SAR1B (Uncharacterized protein) in Gallus gallus

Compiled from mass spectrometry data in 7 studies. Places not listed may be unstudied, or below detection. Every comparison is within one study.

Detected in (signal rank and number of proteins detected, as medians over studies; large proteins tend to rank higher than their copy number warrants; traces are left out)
• liver — rank 370 of 5300 (1 study)
• brain — rank 530 of 6300 (1 study)
• DT40 cells — rank 670 of 5100 (2 studies, 600 to 740)
• bursa of Fabricius (Gallus gallus with Reticuloendotheliosis virus) — rank 3400 of 5600 (1 study)
• midbrain — rank 3600 of 5800 (1 study)

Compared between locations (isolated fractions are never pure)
• Gallus gallus embryo cells; migrasomes (collagen) vs cell body: 1.3-fold lower (n=3)
• Gallus gallus embryo cells; migrasomes (trypsin) vs cell body: 1.7-fold lower (n=2)